# Hydroxyacid oxidase 1 (HAO1), Sus scrofa

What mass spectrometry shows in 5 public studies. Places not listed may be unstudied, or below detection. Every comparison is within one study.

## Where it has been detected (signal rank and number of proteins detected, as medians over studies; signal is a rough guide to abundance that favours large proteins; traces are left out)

• liver; rank 440 of 3700 (2 studies, 170 to 710)
• kidney; rank 500 of 3300 (1 study)

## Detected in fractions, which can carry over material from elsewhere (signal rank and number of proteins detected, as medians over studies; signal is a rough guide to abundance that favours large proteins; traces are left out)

• liver, microsomes; rank 120 of 1600 (1 study)
• liver, cytosol; rank 320 of 1300 (1 study)